Isoleucine--tRNA ligase, cytoplasmic (Iars1), Rattus norvegicus

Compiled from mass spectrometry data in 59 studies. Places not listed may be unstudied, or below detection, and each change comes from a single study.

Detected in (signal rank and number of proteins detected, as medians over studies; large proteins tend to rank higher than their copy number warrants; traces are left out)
cardiomyocyte-neuron co-culture: #180 of 2500 (1 study)
RCS cells: #250 of 3400 (1 study)
cortical neurons: #320 of 4700 (1 study)
cardiac fibroblasts: #270 of 2800 (1 study)
astrocytes: #390 of 3700 (1 study)
submandibular gland: #540 of 4700 (1 study)
INS-1 cells: #560 of 5000 (1 study)
PC12 cells: #500 of 3900 (1 study)
INS-1E cells: #680 of 6300 (2 studies, 370 to 1000)
NR8383 cells: #710 of 6000 (1 study)
prostate: #570 of 3900 (1 study)
frontal cortex: #830 of 5800 (2 studies, 530 to 1100)
nucleus accumbens: #880 of 5900 (2 studies, 410 to 1300)
cultured neuronal cells: #980 of 6300 (1 study)
biotube graft: #500 of 1600 (1 study)
cerebellar white matter: #910 of 4900 (1 study)
bone marrow mesenchymal stromal cells: #1100 of 7300 (1 study)
trigeminal ganglion: #970 of 4800 (1 study)
medial prefrontal cortex: #960 of 4500 (1 study)
cerebellum molecular layer: #1100 of 5100 (1 study)
testis: #1000 of 4400 (2 studies, 920 to 1100)
spinal cord: #1300 of 6700 (2 studies, 220 to 2400)
cochlea: #750 of 2000 (1 study)
lung: #1500 of 7600 (2 studies, 1300 to 1700)
liver: #1000 of 3600 (6 studies, 440 to 1500)
medial amygdala: #1200 of 4500 (1 study)
cardiomyocytes: #1100 of 3500 (2 studies, 300 to 1900)
heart: #1200 of 4200 (7 studies, 780 to 2200)
skeletal muscle: #1100 of 3400 (1 study)
ovary: #960 of 2400 (1 study)
hippocampus: #1300 of 4600 (8 studies, middle half 1100 to 1800)
cerebral cortex: #1400 of 3900 (1 study)
neocortex: #1300 of 3300 (1 study)
brain: #1400 of 3900 (3 studies, 1000 to 2000)
kidney: #1800 of 6200 (4 studies, 1300 to 2100)
heart left ventricle: #1500 of 3300 (2 studies, 1100 to 1900)
primary hepatocytes: #1200 of 2200 (1 study)
atrial cardiomyocytes: #2000 of 4400 (1 study)
glomerulus: #2500 of 6200 (1 study)
kidney tubules: #2800 of 5900 (1 study)

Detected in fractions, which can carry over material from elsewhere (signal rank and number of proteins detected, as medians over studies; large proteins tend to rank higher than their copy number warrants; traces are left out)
INS-1E cells, cytoplasm: #380 of 6800 (1 study)
frontal cortex, synaptosomes: #680 of 6700 (1 study)
liver, microsomes: #920 of 5400 (1 study)
INS-1E cells, membranes: #2300 of 9300 (1 study)

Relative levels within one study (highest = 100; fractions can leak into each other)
fractions of INS-1E cells: cytoplasm 100, whole 24, membranes 8, nucleus 2

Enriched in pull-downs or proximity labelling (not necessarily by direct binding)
anti-AKAP2 immunoprecipitations from primary rat cardiac fibroblasts; AKAP2 immunoprecipitation vs control IgG: 4.1x (n=3)

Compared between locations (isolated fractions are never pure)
femoral bone tissue of rats; defect callus with scaffold vs contralateral bone, diabetic rats, 21 days: 2.3x lower (n=4)
Rattus norvegicus INS-1E cells; cytoplasm vs total lysate: 2.9x higher (n=3)
Rattus norvegicus INS-1E cells; membrane fraction vs total lysate: 3.9x lower (n=3)
Rattus norvegicus INS-1E cells; nucleus vs total lysate: 9.8x lower (n=3)